## B4GALT1 (Beta-1,4-galactosyltransferase) in Macaca mulatta

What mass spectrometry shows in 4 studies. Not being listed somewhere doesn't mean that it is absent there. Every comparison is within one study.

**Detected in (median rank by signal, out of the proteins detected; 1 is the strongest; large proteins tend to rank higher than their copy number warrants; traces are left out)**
seminal plasma — rank 260 of 1600 (1 study)
thyroid gland — rank 820 of 5000 (1 study)
stomach — rank 1300 of 6600 (1 study)
cerebrospinal fluid — rank 440 of 750 (1 study)
aortic arch — rank 2300 of 4800 (1 study)
thymus — rank 3400 of 6800 (1 study)
cecum — rank 3400 of 6500 (1 study)
adrenal gland — rank 3800 of 7100 (1 study)
pituitary gland — rank 4100 of 7200 (1 study)
pancreas — rank 3700 of 5300 (1 study)
kidney — rank 4000 of 5900 (1 study)
spleen — rank 4400 of 6400 (1 study)

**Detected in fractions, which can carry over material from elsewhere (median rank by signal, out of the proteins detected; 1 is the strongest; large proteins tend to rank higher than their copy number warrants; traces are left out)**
amniotic fluid, depleted of abundant proteins — rank 360 of 1300 (1 study)

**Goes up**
elderly (23-27 years) vs juvenile (3 years) — aortic arch of female rhesus macaques — 3.4-fold (n=4)